# Escherichia coli ghxP (Guanine/hypoxanthine permease GhxP) [P0AF52]

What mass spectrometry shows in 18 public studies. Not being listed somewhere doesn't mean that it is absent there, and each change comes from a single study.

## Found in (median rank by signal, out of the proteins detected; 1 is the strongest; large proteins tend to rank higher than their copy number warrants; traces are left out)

• cultured cells [no. 1000 of 2100 (14 studies, middle half 810 to 1400)]
• biofilm [no. 1300 of 2400 (1 study)]

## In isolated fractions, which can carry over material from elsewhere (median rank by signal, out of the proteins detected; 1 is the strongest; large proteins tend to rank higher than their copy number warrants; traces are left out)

• cultured cells, membrane vesicles, gradient fraction 4 [no. 520 of 2000 (1 study)]

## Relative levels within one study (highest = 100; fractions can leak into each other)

• fractions of cultured cells: membrane vesicles, gradient fraction 4 100, membrane vesicles, gradient fraction 3 82, membrane vesicles, gradient fraction 5 77, membrane vesicles, gradient fraction 6 65, down to membrane vesicles 29

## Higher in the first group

• aerobic vs anaerobic growth, wild type — uropathogenic Escherichia coli CFT073 cells grown in MOPS glucose minimal medium — 2.1-fold (n=3)
• aerobic vs anaerobic growth, wild type — Escherichia coli K-12 MG1655 cells grown in MOPS glucose minimal medium — 1.6-fold (n=3)
• RNase digestion vs no RNase — OOPS interphase (protein-RNA adducts) from UV-cross-linked Escherichia coli cells — 2.5-fold (n=4)
• hfq deletion vs wild type — Escherichia coli K-12 MG1655 cells grown in Gutnick minimal medium and nitrogen-starved for 24 h — 1.4-fold (n=3)
• 5x rnpA49 amplification vs rnpA49 parent, both at 30 C — Escherichia coli K-12 MG1655 cultures — 1.7-fold (n=2)

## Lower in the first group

• fur ryhB double deletion vs wild type, anaerobic growth — uropathogenic Escherichia coli CFT073 cells grown in MOPS glucose minimal medium — 1.8-fold (n=3)
• exponential phase vs lag phase — OOPS interphase (protein-RNA adducts) from UV-cross-linked Escherichia coli K-12 DH5α cells grown in M9LB medium — 1.5-fold (n=3)
• nitroxoline-resistant mutant M7 vs wild type — Escherichia coli ATCC 25922 grown to early stationary phase in Mueller-Hinton broth — 1.6-fold (n=4)
• 5x rnpA49 amplification vs rnpA49 parent, both at 40 C — Escherichia coli K-12 MG1655 cultures — 2.3-fold (n=2)
• Resc4 expression vs natural metC expression — soluble fraction of E. coli delta metC cells grown in minimal medium to stationary phase — 2.6-fold (n=3)